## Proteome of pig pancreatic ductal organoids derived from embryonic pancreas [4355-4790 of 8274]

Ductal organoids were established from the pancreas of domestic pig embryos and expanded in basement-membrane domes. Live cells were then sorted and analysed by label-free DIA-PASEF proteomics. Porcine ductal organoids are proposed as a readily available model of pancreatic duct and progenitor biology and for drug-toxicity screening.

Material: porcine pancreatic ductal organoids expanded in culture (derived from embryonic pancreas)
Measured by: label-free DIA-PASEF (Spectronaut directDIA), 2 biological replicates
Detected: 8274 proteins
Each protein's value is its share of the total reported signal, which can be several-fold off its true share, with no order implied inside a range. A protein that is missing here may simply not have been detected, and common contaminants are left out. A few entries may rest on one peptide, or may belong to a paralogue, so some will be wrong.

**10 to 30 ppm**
symbol	description
ABT1	Activator of basal transcription 1
ACTR3B	Actin related protein 3B
ADO	2-aminoethanethiol dioxygenase
AFTPH	Aftiphilin
AKAP17A	A-kinase anchoring protein 17A
AKAP8L	A kinase (PRKA) anchor protein 8-like
ALDH1B1	Aldehyde dehydrogenase X, mitochondrial
ALDH1L2	10-formyltetrahydrofolate dehydrogenase
ALG6	Alpha-1,3-glucosyltransferase
ALOX5	Arachidonate 5-lipoxygenase
AMPD3	AMP deaminase
ANAPC1	Anaphase promoting complex subunit 1
ANAPC4	Anaphase-promoting complex subunit 4
AP3S2	Adaptor related protein complex 3 subunit sigma 2
APAF1	Apoptotic protease-activating factor 1
ARAF	Serine/threonine-protein kinase A-Raf
ARHGAP32	Rho GTPase activating protein 32
ARIH1	RBR-type E3 ubiquitin transferase
ARIH2	RBR-type E3 ubiquitin transferase
ARL15	ADP ribosylation factor like GTPase 15
ARL6	ADP-ribosylation factor-like protein 6
ARL6IP6	ADP ribosylation factor like GTPase 6 interacting protein 6
ARMC6	Armadillo repeat containing 6
ARMCX3	Armadillo repeat containing X-linked 3
ARMT1	Sugar phosphate phosphatase
ASF1A	Anti-silencing function 1A histone chaperone
ATE1	Arginyltransferase 1
ATG12	Ubiquitin-like protein ATG12
ATG2B	Autophagy related 2B
ATG5	Autophagy protein 5
ATP7A	P-type Cu(+) transporter
ATP7B	P-type Cu(+) transporter
ATP9A	Phospholipid-transporting ATPase
B3GALT6	Hexosyltransferase
BECN1	Beclin-1
BLOC1S1	Biogenesis of lysosome-related organelles complex 1 subunit 1
BLOC1S4	Biogenesis of lysosomal organelles complex 1 subunit 4
BMP2K	BMP2 inducible kinase
BPIFA1	BPI fold-containing family A member 1
BRPF1	Bromodomain and PHD finger containing 1
BSPRY	B-box and SPRY domain containing
BUD13	BUD13 homolog
C1GALT1C1	C1GALT1-specific chaperone 1
CACHD1	Cache domain containing 1
CAMK2B	calcium/calmodulin-dependent protein kinase
CAMLG	Guided entry of tail-anchored proteins factor
CANT1	Calcium activated nucleotidase 1
CARD19	Caspase recruitment domain family member 19
CASP10	Caspase 10
CBLB	E3 ubiquitin-protein ligase CBL
CCDC50	Coiled-coil domain containing 50
CCDC51	Coiled-coil domain containing 51
CD68	Lysosome-associated membrane glycoprotein 2-like luminal domain-containing protein
CD81	CD81 molecule
CD82	Tetraspanin
CDC23	Cell division cycle 23
CDC42BPG	non-specific serine/threonine protein kinase
CDK12	Cyclin-dependent kinase 12
CDK16	Cyclin dependent kinase 16
CDKN2AIPNL	CDKN2A interacting protein N-terminal like
CDYL	Chromodomain Y like
CELSR1	Cadherin EGF LAG seven-pass G-type receptor 1
CEP250	Centrosomal protein 250
CEP41	Centrosomal protein 41
CEP76	Centrosomal protein of 76 kDa
CHD1L	Chromodomain helicase DNA binding protein 1 like
CHD8	Chromodomain-helicase-DNA-binding protein 8
CLDN6	Claudin
CLIC5	Chloride intracellular channel protein
CLPTM1L	Lipid scramblase CLPTM1L
CMTM6	CKLF like MARVEL transmembrane domain containing 6
CNGB1	Cyclic nucleotide gated channel subunit beta 1
CNNM3	Metal transporter
CNOT11	CCR4-NOT transcription complex subunit 11
CNOT4	CCR4-NOT transcription complex subunit 4
CNOT6L	poly(A)-specific ribonuclease
COG1	Conserved oligomeric Golgi complex subunit 1
COQ4	Ubiquinone biosynthesis protein COQ4 homolog, mitochondrial
COX19	Cytochrome c oxidase assembly protein COX19
CRLS1	cardiolipin synthase (CMP-forming)
CROCC	Ciliary rootlet coiled-coil, rootletin
CRYZL1	Enoyl reductase (ER) domain-containing protein
CSAD	Cysteine sulfinic acid decarboxylase
CTDP1	RNA polymerase II subunit A C-terminal domain phosphatase
CUTC	Copper homeostasis protein cutC homolog
CWF19L2	CWF19 like cell cycle control factor 2
CYB5D2	Neuferricin
CYBC1	Essential for reactive oxygen species protein
DAB2	DAB adaptor protein 2
DARS2	Aspartyl-tRNA synthetase 2, mitochondrial
DBR1	Debranching RNA lariats 1
DEF6	DEF6 guanine nucleotide exchange factor
DENND2C	DENN domain containing 2C
DGCR8	DGCR8 microprocessor complex subunit
DHX33	RNA helicase
DHX35	RNA helicase
DHX37	RNA helicase
DHX38	RNA helicase
DMD	Dystrophin
DNASE2	Deoxyribonuclease-2-alpha
DPH1	2-(3-amino-3-carboxypropyl)histidine synthase subunit 1
DPP8	Dipeptidyl peptidase 8
DUT	Deoxyuridine 5'-triphosphate nucleotidohydrolase
DVL1	Dishevelled segment polarity protein 1
ECH1	Enoyl-CoA hydratase 1
EEF2K	Eukaryotic elongation factor 2 kinase
EEFSEC	Eukaryotic elongation factor, selenocysteine-tRNA specific
EIF4ENIF1	Eukaryotic translation initiation factor 4E nuclear import factor 1
ELOVL1	Elongation of very long chain fatty acids protein
ELOVL7	very-long-chain 3-oxoacyl-CoA synthase
ELP5	Elongator complex protein 5
EMC8	ER membrane protein complex subunit 8
ENGASE	mannosyl-glycoprotein endo-beta-N-acetylglucosaminidase
EOGT	EGF domain-specific O-linked N-acetylglucosamine transferase
EPHA1	receptor protein-tyrosine kinase
EPHB4	receptor protein-tyrosine kinase
ERAP2	Aminopeptidase
ERCC2	General transcription and DNA repair factor IIH helicase subunit XPD
ERCC3	General transcription and DNA repair factor IIH helicase subunit XPB
ETV6	ETS variant transcription factor 6
FA2H	Fatty acid 2-hydroxylase
FAAP100	FA core complex associated protein 100
FADS2	Acyl-CoA 6-desaturase
FAM133B	Family with sequence similarity 133 member B
FAM20B	Glycosaminoglycan xylosylkinase
FAM32A	Protein FAM32A
FARP2	FERM, ARH/RhoGEF and pleckstrin domain protein 2
FCF1	FCF1 rRNA-processing protein
FGGY	FGGY carbohydrate kinase domain containing
FLI1	Fli-1 proto-oncogene, ETS transcription factor
FOS	Protein c-Fos
FUT11	Alpha-(1,3)-fucosyltransferase
GABARAP	Gamma-aminobutyric acid receptor-associated protein
GALNT6	Polypeptide N-acetylgalactosaminyltransferase
GALT	Galactose-1-phosphate uridylyltransferase
GATD1	Glutamine amidotransferase-like class 1 domain-containing protein 1
GCAT	Glycine C-acetyltransferase
GCHFR	GTP cyclohydrolase 1 feedback regulatory protein
GEMIN8	Gem nuclear organelle associated protein 8
GFER	Sulfhydryl oxidase
GGA3	Golgi associated, gamma adaptin ear containing, ARF binding protein 3
GINS2	DNA replication complex GINS protein PSF2
GJB3	Gap junction protein
GLCE	heparosan-N-sulfate-glucuronate 5-epimerase
GLE1	mRNA export factor GLE1
GLMN	Glomulin, FKBP associated protein
GNE	Glucosamine (UDP-N-acetyl)-2-epimerase/N-acetylmannosamine kinase
GOLIM4	Golgi integral membrane protein 4
GOLT1B	Golgi transport 1B
GORASP1	Golgi reassembly stacking protein 1
GPALPP1	GPALPP motifs-containing protein 1
GPATCH1	G-patch domain containing 1
GPATCH8	G patch domain-containing protein 8
GPSM1	G protein signaling modulator 1
GRIPAP1	GRIP1 associated protein 1
GRXCR1	Glutaredoxin and cysteine rich domain containing 1
GTF2E1	General transcription factor IIE subunit 1
GTF2F1	Transcription initiation factor IIF subunit alpha
GTF3C3	General transcription factor IIIC subunit 3
GTPBP8	GTP-binding protein 8
GYG2	glycogenin glucosyltransferase
HAUS2	HAUS augmin like complex subunit 2
HAUS8	HAUS augmin like complex subunit 8
HCFC2	Host cell factor C2
HDAC7	Histone deacetylase
HECTD3	HECT domain E3 ubiquitin protein ligase 3
HMG20A	High mobility group protein 20A
IBA57	Iron-sulfur cluster assembly factor IBA57
ICAM1	Intercellular adhesion molecule 1
IKBKG	NF-kappa-B essential modulator
ILRUN	Next to BRCA1 central domain-containing protein
INHCA	Inhibitor of carbonic anhydrase
INIP	SOSS complex subunit C
INTS11	Integrator complex subunit 11
INTS2	Integrator complex subunit 2
INTS4	Integrator complex subunit 4
ISCA1	Iron-sulfur cluster assembly 1 homolog, mitochondrial
ISY1	ISY1 splicing factor homolog
ITGB5	Integrin beta
ITGB8	Integrin beta
IVNS1ABP	Influenza virus NS1A binding protein
KCMF1	E3 ubiquitin-protein ligase KCMF1
KCNE5	Potassium voltage-gated channel subfamily E regulatory subunit 5
KDM2A	Lysine demethylase 2A
KIF21A	Kinesin family member 21A
KIN	Kin17 DNA and RNA binding protein
KLHL22	Kelch-like protein 22
KSR1	non-specific serine/threonine protein kinase
KYAT1	Kynurenine aminotransferase 1
LDLRAP1	Low density lipoprotein receptor adaptor protein 1
LENG8	Leukocyte receptor cluster member 8
LRCH1	Leucine rich repeats and calponin homology domain containing 1
LYPLAL1	palmitoyl-protein hydrolase
MACC1	MET transcriptional regulator MACC1
MAN1A2	alpha-1,2-Mannosidase
MAOB	Amine oxidase [flavin-containing] B
MAP2	Microtubule-associated protein
MAP3K7	Mitogen-activated protein kinase kinase kinase 7
MAP4K5	non-specific serine/threonine protein kinase
MBD3	Methyl-CpG binding domain protein 3
MDC1	Mediator of DNA damage checkpoint protein 1
MED12	Mediator complex subunit 12
MED29	Mediator of RNA polymerase II transcription subunit 29
MED30	Mediator of RNA polymerase II transcription subunit 30
MELK	non-specific serine/threonine protein kinase
MFGE8	Lactadherin
MFN1	Mitochondrial mitofusin 1
MGA	Maltase-glucoamylase (Alpha-glucosidase)
MGLL	Monoglyceride lipase
MITD1	Microtubule interacting and trafficking domain containing 1
MLF2	Myeloid leukemia factor 2
MMAB	Metabolism of cobalamin associated B
MMP1	Interstitial collagenase
MOCS3	Adenylyltransferase and sulfurtransferase MOCS3
MORF4L2	Mortality factor 4-like protein 2
MPZL2	Myelin protein zero like 2
MRPL20	39S ribosomal protein L20, mitochondrial isoform 1
MRPL57	Mitochondrial ribosomal protein L57
MRPS14	Mitochondrial ribosomal protein S14
MRPS15	Small ribosomal subunit protein uS15m
MRPS21	28S ribosomal protein S21, mitochondrial
MSH3	DNA mismatch repair protein
MSRA	peptide-methionine (S)-S-oxide reductase
MSTO1	Protein misato homolog 1
MT-CO3	Cytochrome c oxidase subunit 3
MT-ND4	NADH-ubiquinone oxidoreductase chain 4
MTCL1	Microtubule crosslinking factor 1
MTFR1L	Mitochondrial fission regulator
MTX3	Metaxin
MXD3	Max dimerization protein 3
MYO5C	Myosin VC
NAA30	N-alpha-acetyltransferase 30, NatC catalytic subunit
NAALADL2	N-acetylated alpha-linked acidic dipeptidase like 2
NBEAL2	Neurobeachin like 2
NBN	Nibrin
NCOA3	Nuclear receptor coactivator
NCOA6	Nuclear receptor coactivator 6
NDOR1	NADPH-dependent diflavin oxidoreductase 1
NEDD4	HECT-type E3 ubiquitin transferase
NEK6	Serine/threonine-protein kinase Nek6
NME7	Nucleoside diphosphate kinase 7
NMI	N-myc and STAT interactor
NMNAT1	Nicotinamide-nucleotide adenylyltransferase
NOM1	Nucleolar protein with MIF4G domain 1
NRF1	Nuclear respiratory factor 1
NRM	Nurim
NSRP1	Nuclear speckle splicing regulatory protein 1
NT5DC2	5'-nucleotidase domain containing 2
NUDT19	Acyl-coenzyme A diphosphatase NUDT19
NUDT3	diphosphoinositol-polyphosphate diphosphatase
NUMBL	NUMB like endocytic adaptor protein
NVL	Nuclear VCP like
OCRL	phosphoinositide 5-phosphatase
ORC1	Origin recognition complex subunit 1
PARD6B	Par-6 family cell polarity regulator beta
PARP4	Poly [ADP-ribose] polymerase
PATL1	Protein PAT1 homolog 1
PCED1B	PC-esterase domain containing 1B
PDE6D	Retinal rod rhodopsin-sensitive cGMP 3',5'-cyclic phosphodiesterase subunit delta
PDPR	Pyruvate dehydrogenase phosphatase regulatory subunit
PDXP	Pyridoxal phosphatase
PECR	Peroxisomal trans-2-enoyl-CoA reductase
PEG10	CCHC-type domain-containing protein
PERP	P53 apoptosis effector related to PMP22
PEX1	Peroxisomal ATPase PEX1
PEX16	Peroxisomal membrane protein PEX16
PEX6	Peroxisomal ATPase PEX6
PGGT1B	Geranylgeranyl transferase type-1 subunit beta
PGS1	CDP-diacylglycerol--glycerol-3-phosphate 3-phosphatidyltransferase
PHC2	Polyhomeotic homolog 2
PHF2	PHD finger protein 2
PHIP	Pleckstrin homology domain interacting protein
PLCG1	Phosphoinositide phospholipase C
PLEK2	Pleckstrin-2
PLEKHF2	Pleckstrin homology and FYVE domain containing 2
PLEKHG3	Pleckstrin homology and RhoGEF domain containing G3
PLSCR3	Phospholipid scramblase
PLXNA1	Plexin A1
PNPLA2	Patatin-like phospholipase domain-containing 2
POLA1	DNA polymerase
POLD3	DNA polymerase delta subunit 3
POLD4	DNA polymerase delta 4, accessory subunit
POLR1F	DNA-directed RNA polymerase subunit
POLR2J	DNA-directed RNA polymerase RBP11-like dimerisation domain-containing protein
POLR3F	DNA-directed RNA polymerase III subunit RPC6
POMP	Proteasome maturation protein
PPIL2	RING-type E3 ubiquitin transferase
PRIM1	DNA primase
PRKCA	Protein kinase C
PRKD3	Serine/threonine-protein kinase
PRNP	Major prion protein
PRPF39	Pre-mRNA processing factor 39
PSRC1	Proline and serine rich coiled-coil 1
PTPRA	protein-tyrosine-phosphatase
PTPRE	Protein tyrosine phosphatase receptor type E
PTPRM	protein-tyrosine-phosphatase
PTTG1IP	PTTG1 interacting protein
Q28988	Cystatin-A1
QRSL1	Glutamyl-tRNA(Gln) amidotransferase subunit A, mitochondrial
RAB24	RAB24, member RAS oncogene family
RAB3A	Ras-related protein Rab-3A
RABGEF1	RAB guanine nucleotide exchange factor 1
RANBP9	Ran-binding protein 9
RAP2C	Ras-related protein Rap-2
RBIS	Ribosomal biogenesis factor
RBM28	RNA binding motif protein 28
RBMS1	RNA binding motif single stranded interacting protein 1
RBP1	Retinol binding protein 1
RBPJ	Recombination signal binding protein for immunoglobulin kappa J region
RBSN	Rabenosyn, RAB effector
RCC1L	RCC1 like
RDH14	Retinol dehydrogenase 14
RETREG2	Reticulophagy regulator family member 2
RFX1	Regulatory factor X1
RHBDF1	Inactive rhomboid protein
RINT1	RAD50 interactor 1
RMDN3	Regulator of microtubule dynamics protein 3
RNF10	E3 ubiquitin-protein ligase RNF10
RNF123	RING-type E3 ubiquitin transferase
RNF14	RBR-type E3 ubiquitin transferase
RNF167	RING-type E3 ubiquitin transferase
RNF185	non-specific serine/threonine protein kinase
RNF25	Ring finger protein 25
RNF31	RBR-type E3 ubiquitin transferase
RPS6KA4	Ribosomal protein S6 kinase
RPS6KB2	non-specific serine/threonine protein kinase
RPTOR	Regulatory associated protein of MTOR complex 1
RPUSD2	RNA pseudouridine synthase domain containing 2
RPUSD3	RNA pseudouridine synthase D3
RRP8	Ribosomal RNA-processing protein 8
SAMD4B	Sterile alpha motif domain containing 4B
SBNO1	Protein strawberry notch-like 1
SCAF1	SR-related CTD associated factor 1
SCRN1	Secernin 1
SETD1A	SET domain containing 1A, histone lysine methyltransferase
SGF29	SAGA complex associated factor 29
SGSM3	RUN and TBC1 domain-containing protein 3
SH2D3A	SH2 domain containing 3A
SHOC2	Leucine-rich repeat protein SHOC-2 isoform 1
SHROOM2	Shroom family member 2
SIGMAR1	Sigma non-opioid intracellular receptor 1
SIRPA	Signal regulatory protein alpha
SLC12A7	Solute carrier family 12 member 7
SLC12A9	Solute carrier family 12 member 9
SLC26A6	Solute carrier family 26 member 6
SLC27A4	long-chain-fatty-acid--CoA ligase
SLC33A1	Solute carrier family 33 member 1
SLC35B3	Adenosine 3'-phospho 5'-phosphosulfate transporter 2
SLC44A4	Choline transporter-like protein 4
SLC6A6	Transporter
SMPD1	Sphingomyelin phosphodiesterase
SNRNP27	U4/U6.U5 small nuclear ribonucleoprotein 27 kDa protein
SNX24	Sorting nexin 24
SOS1	SOS Ras/Rac guanine nucleotide exchange factor 1
SPOUT1	SPOUT domain containing methyltransferase 1
SPPL2A	Signal peptide peptidase like 2A
SPRY1	Protein sprouty homolog 1
SPRYD7	SPRY domain-containing protein 7
SPTB	Spectrin beta chain
SRCAP	Snf2 related CREBBP activator protein
SRFBP1	Serum response factor-binding protein 1
SSC5D	Scavenger receptor cysteine rich family member with 5 domains
STIM2	Stromal interaction molecule 2
STK38L	Serine/threonine kinase 38 like
STX11	Syntaxin 11
STX17	Syntaxin 17
STX18	Syntaxin-18
STXBP6	Syntaxin binding protein 6
SUDS3	SDS3 homolog, SIN3A corepressor complex component
SUGP1	SURP and G-patch domain containing 1
SUPT4H1	Transcription elongation factor SPT4
SURF2	Surfeit 2
SYTL1	Synaptotagmin like 1
TAB2	TGF-beta activated kinase 1 (MAP3K7) binding protein 2
TACC1	Transforming acidic coiled-coil containing protein 1
TACO1	Translational activator of cytochrome c oxidase I
TAGLN	Transgelin
TARBP2	RISC-loading complex subunit TARBP2
TASOR	Transcription activation suppressor
TBC1D13	TBC1 domain family member 13
TBC1D8B	TBC1 domain family member 8B
TBC1D9B	TBC1 domain family member 9B
TCF20	Transcription factor 20
TEP1	Telomerase associated protein 1
TERF2	Telomeric repeat binding factor 2
THG1L	tRNA(His) guanylyltransferase
THNSL1	Threonine synthase like 1
TIMP2	Metalloproteinase inhibitor 2
TINAGL1	Tubulointerstitial nephritis antigen like 1
TLE3	TLE family member 3, transcriptional corepressor
TLN2	Talin 2
TM7SF2	Delta(14)-sterol reductase isoform 1
TMBIM1	Transmembrane BAX inhibitor motif containing 1
TMEM181	Transmembrane protein 181
TMEM201	Transmembrane protein 201
TMEM223	Transmembrane protein 223
TMEM87B	Transmembrane protein 87B
TMEM9	Transmembrane protein 9
TMUB1	Transmembrane and ubiquitin like domain containing 1
TOX4	TOX high mobility group box family member 4
TP53RK	non-specific serine/threonine protein kinase
TPRG1L	HSac2 domain-containing protein
TRAPPC10	Trafficking protein particle complex subunit 10
TRIM16	Tripartite motif containing 16
TRIM32	RING-type E3 ubiquitin transferase
TRIM56	RING-type E3 ubiquitin transferase
TRIOBP	PH domain-containing protein
TRMT61A	tRNA (adenine(58)-N(1))-methyltransferase catalytic subunit TRMT61A
TSC22D4	TSC22 domain family member 4
TSPAN15	Tetraspanin 15
TUBB3	Tubulin beta chain
TVP23B	Golgi apparatus membrane protein TVP23 homolog
TYW5	tRNA-yW synthesizing protein 5
UBAP1	Ubiquitin associated protein 1
UBE2A	Ubiquitin conjugating enzyme E2 A
UBE2C	Ubiquitin-conjugating enzyme E2 C
UBR3	E3 ubiquitin-protein ligase
UBR7	Ubiquitin protein ligase E3 component n-recognin 7
UPK1B	Uroplakin-1b
USP19	ubiquitinyl hydrolase 1
USP28	Ubiquitin specific peptidase 28
USP46	Ubiquitin carboxyl-terminal hydrolase 46
UTP11	U3 small nucleolar RNA-associated protein 11
UTP25	U3 small nucleolar RNA-associated protein 25 homolog
UTP6	UTP6 small subunit processome component
VIPAS39	Spermatogenesis-defective protein 39 homolog
VPS52	Vacuolar protein sorting-associated protein 52 homolog
VPS8	VPS8 subunit of CORVET complex
VTI1A	Vesicle transport through interaction with t-SNAREs 1A
WBP4	WW domain-binding protein 4
WDHD1	WD repeat and HMG-box DNA binding protein 1
ZFAND6	AN1-type zinc finger protein 6
ZFPL1	Zinc finger protein-like 1
ZNF135	Zinc finger protein 135
ZNF706	Zinc finger protein 706
ZWILCH	Protein zwilch